Title: SP1029 Aminopeptidase, Drosophila melanogaster [Q0KI00]

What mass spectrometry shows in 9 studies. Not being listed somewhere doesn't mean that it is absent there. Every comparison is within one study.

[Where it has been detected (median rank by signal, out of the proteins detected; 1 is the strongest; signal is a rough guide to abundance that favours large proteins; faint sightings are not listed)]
trachea [rank 96 of 700 (1 study)]
whole body [rank 1300 of 4900 (2 studies, 710 to 1900)]
prepupa [rank 1600 of 6900 (1 study)]
female reproductive tract [rank 940 of 1700 (1 study)]
head [rank 1900 of 5300 (3 studies, 1400 to 2900)]
larva [rank 2900 of 5000 (1 study)]

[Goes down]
whole third instar Drosophila melanogaster larvae | heterozygous dilp1 mutation vs mtDNA mutator alone | 1.6x (n=4)

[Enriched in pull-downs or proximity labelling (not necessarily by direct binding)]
biotinylated proteins pulled down from larval hemolymph of Drosophila melanogaster expressing a biotin ligase in the fat body | Golgi Mgat2-TurboID vs cytosolic V5-TurboID | quantified only in Golgi Mgat2-TurboID (n=3)